## Calponin-homology (CH) domain-containing protein (CCDC88A) in Gallus gallus [A0A1D5PWS3]

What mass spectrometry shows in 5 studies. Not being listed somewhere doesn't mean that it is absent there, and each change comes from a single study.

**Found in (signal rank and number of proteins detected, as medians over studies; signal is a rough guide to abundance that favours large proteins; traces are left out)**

- brain; no. 2000 of 6300 (1 study)
- bursa of Fabricius (Gallus gallus with Reticuloendotheliosis virus); no. 2900 of 5600 (1 study)
- chondrogenic micromass culture; no. 3300 of 5900 (1 study)
- DT40 cells; no. 3400 of 6100 (1 study)

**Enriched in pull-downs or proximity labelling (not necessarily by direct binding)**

- anti-GFP pull-down of PCM1-GFP vs IgG control pull-down, in STIL knockout cells — pull-downs of centriolar satellites from sucrose gradient fractions of chicken STIL knockout DT40 cells expressing PCM1-GFP — quantified only in anti-GFP PCM1 (n=4)

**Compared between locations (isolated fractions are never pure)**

- migrasomes (collagen) vs cell body — Gallus gallus embryo cells — 1.6-fold higher (n=3)